hpo, Serine/threonine-protein kinase hippo in Drosophila melanogaster [Q8T0S6]

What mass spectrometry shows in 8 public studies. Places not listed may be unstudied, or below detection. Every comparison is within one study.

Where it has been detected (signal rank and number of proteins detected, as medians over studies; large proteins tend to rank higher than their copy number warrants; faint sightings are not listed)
preblastoderm embryo extract | rank 1300 of 2500 (1 study)
S2R+ cells | rank 1900 of 4200 (1 study)
testis | rank 3300 of 5700 (1 study)
head | rank 4300 of 6200 (2 studies, 3700 to 4900)

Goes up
P. entomophila infection (16 h) vs uninfected [dissected guts of adult male Drosophila melanogaster]: 1.7x (n=5)
P. entomophila infection (16 h) vs uninfected [dissected guts of adult female Drosophila melanogaster]: 2.2x (n=5)

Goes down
Fl(2)d knockdown vs lacZ control knockdown [Drosophila S2R+ cells]: 1.5x (n=4)

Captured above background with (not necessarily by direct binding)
cytosolic V5-TurboID vs lacZ without TurboID [NeutrAvidin pull-downs of biotinylated proteins from fat body of non-ablated Drosophila melanogaster larvae, sampled at the 0 h time point]: quantified only in cytosolic V5-TurboID (n=3)
MIM-Emerald pull-down vs yw control pull-down [anti-GFP pull-downs from salivary glands of third instar Drosophila melanogaster larvae]: 3.9x (n=4)